Title: Vitis vinifera VIT_03s0038g04490 diaminopimelate decarboxylase

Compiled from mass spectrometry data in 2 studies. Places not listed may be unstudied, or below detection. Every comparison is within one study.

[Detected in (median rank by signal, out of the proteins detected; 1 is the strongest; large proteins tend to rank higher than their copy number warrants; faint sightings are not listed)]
* berry mesocarp: #360 of 1400 (1 study)
* leaf (Vitis vinifera with Grapevine red blotch virus): #750 of 3000 (1 study)
* young leaf (Vitis vinifera with Grapevine red blotch virus): #680 of 2400 (1 study)
* young leaf: #690 of 2400 (1 study)
* leaf: #780 of 2900 (1 study)

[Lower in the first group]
* veraison vs pre-veraison [berry mesocarp of Niagara Rosada grapevine]: 7.9-fold (n=3)
* post-veraison vs pre-veraison [berry mesocarp of Niagara Rosada grapevine]: 15-fold (n=3)
* post-veraison vs veraison [berry mesocarp of Niagara Rosada grapevine]: 1.8-fold (n=3)